Polar metabolites in mouse erythroleukemia (MEL) cells cultured in 2000 nM folic acid

Mouse erythroleukemia (MEL) cells, an erythroid progenitor-like line, were grown for six days in RPMI medium containing a folate-replete 2000 nM folic acid with vehicle only. Polar metabolites were extracted with cold methanol and measured by targeted HILIC mass spectrometry against a library of chemical standards.

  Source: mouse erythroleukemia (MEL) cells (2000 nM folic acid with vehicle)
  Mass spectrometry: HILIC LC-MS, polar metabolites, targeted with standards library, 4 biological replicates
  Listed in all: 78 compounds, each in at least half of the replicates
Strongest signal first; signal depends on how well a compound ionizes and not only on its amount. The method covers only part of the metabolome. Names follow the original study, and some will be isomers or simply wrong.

  Phosphocholine
  Glycerophosphocholine
  Arginine
  Glutamine
  Proline
  Glutathione
  Isocitric acid
  Citric acid
  Histidine
  Leucine
  Isoleucine
  S-Adenosylmethionine
  Nicotinamide
  Pantothenic acid
  Methionine
  Asparagine
  Tyrosine
  ATP
  Threonine
  Lysine
  Choline
  Pyridoxine
  NAD+
  Methionine sulfoxide
  Serine
  Phenylalanine
  GABA
  UTP
  Urocanic acid
  Tryptophan
  Cystine
  Argininosuccinic acid
  Alanine
  Mevalonic acid
  beta-Alanine
  Succinic acid
  Hypoxanthine
  Ornithine
  Glutathione disulfide
  cis-Aconitic acid
  Glycine
  5'-Methylthioadenosine
  ADP
  CTP
  Sedoheptulose 7-phosphate
  GTP
  S-Adenosylhomocysteine
  Inosine
  Hexose phosphate
  3-Phosphoglyceric acid
  UDP
  Glucose 6-phosphate
  Phosphoenolpyruvic acid
  dTTP
  Dihydroxyacetone phosphate
  Cystathionine
  GDP
  N-Acetylglutamine
  Fructose 1,6-bisphosphate
  Glucose
  NADP+
  Citrulline
  N-Acetylglutamic acid
  CDP
  Coenzyme A
  UMP
  IMP
  Acetyl-CoA
  4-Hydroxyphenylpyruvic acid
  Cytidine
  Guanine
  Kynurenine
  FAD
  Ribose 1-phosphate
  Phosphoserine
  Guanosine
  Pseudouridine
  dUMP

Phosphocholine and glycerophosphocholine, intermediates of phosphatidylcholine synthesis and turnover, lead the list, followed by arginine, glutamine and proline.